Title: LAMP1 (Lysosomal associated membrane protein 1), Canis lupus

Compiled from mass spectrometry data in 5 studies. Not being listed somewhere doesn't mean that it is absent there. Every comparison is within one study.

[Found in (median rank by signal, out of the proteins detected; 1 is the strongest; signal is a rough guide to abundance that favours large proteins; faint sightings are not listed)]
• endothelial colony-forming cells  rank 420 of 7200 (1 study)
• MDCK cells (Canis lupus familiaris with Influenza A virus)  rank 690 of 1300 (1 study)
• SI-6 cells (Canis lupus familiaris with Influenza A virus)  rank 720 of 1300 (1 study)
• cerebrospinal fluid  rank 650 of 1000 (1 study)

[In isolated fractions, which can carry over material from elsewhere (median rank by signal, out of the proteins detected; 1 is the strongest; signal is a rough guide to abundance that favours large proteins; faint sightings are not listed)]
• dog uterine stromal cells, extracellular vesicles  rank 10 of 2200 (1 study)
• cecum, mucus  rank 600 of 2700 (1 study)
• duodenum, mucus  rank 760 of 3300 (1 study)
• jejunum, mucus  rank 850 of 3500 (1 study)
• ileum, mucus  rank 900 of 3100 (1 study)
• distal colon, mucus  rank 960 of 3600 (1 study)
• proximal colon, mucus  rank 910 of 3200 (1 study)